**Small molecules identified in Atlantic cod (Gadus morhua) muscle**

Cod fillet, the skeletal muscle of the Atlantic cod, was extracted and analysed by liquid chromatography with tandem mass spectrometry. Names were assigned by matching fragment spectra to reference libraries, which covers only part of the metabolites present.

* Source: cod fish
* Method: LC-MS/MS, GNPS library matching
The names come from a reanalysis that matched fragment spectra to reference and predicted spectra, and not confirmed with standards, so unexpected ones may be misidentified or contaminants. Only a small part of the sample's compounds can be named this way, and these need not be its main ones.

* 3-Methylhistidine
* Anserine
* CAR 2:0
* Phenylalanine
* Tryptophan
* Tyrosine

Anserine and 3-methylhistidine are typical of vertebrate muscle, the latter released from methylated actin and myosin. Acetylcarnitine (CAR 2:0) carries acetyl groups in muscle energy metabolism.